# RHTO_00234 – Lupus La protein in Rhodotorula toruloides

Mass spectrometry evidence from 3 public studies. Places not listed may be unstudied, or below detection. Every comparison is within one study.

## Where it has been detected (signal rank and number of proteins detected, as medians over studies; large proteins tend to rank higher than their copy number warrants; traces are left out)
  cultured cells; rank 550 of 2800 (3 studies, 510 to 720)

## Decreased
  Rhodotorula toruloides cells grown on xylose in batch bioreactors | 120 h stationary phase vs 48 h exponential phase | 1.6x (n=3)
  Rhodotorula toruloides cells grown on xylose in batch bioreactors | 168 h late stationary phase vs 48 h exponential phase | 1.5x (n=3)